# AP-2 complex subunit beta (I79_019782) in Cricetulus griseus

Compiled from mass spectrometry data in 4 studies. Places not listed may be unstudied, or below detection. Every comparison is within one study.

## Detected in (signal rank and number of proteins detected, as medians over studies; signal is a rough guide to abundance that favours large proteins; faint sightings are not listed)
* CHO-K1GS cells  rank 840 of 4700 (1 study)
* CHO-K1 cells  rank 850 of 4400 (3 studies, 580 to 1500)

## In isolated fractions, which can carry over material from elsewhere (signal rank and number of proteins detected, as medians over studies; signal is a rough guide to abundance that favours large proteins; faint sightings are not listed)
* CHO cells, subcellular fractions pooled  rank 880 of 4600 (1 study)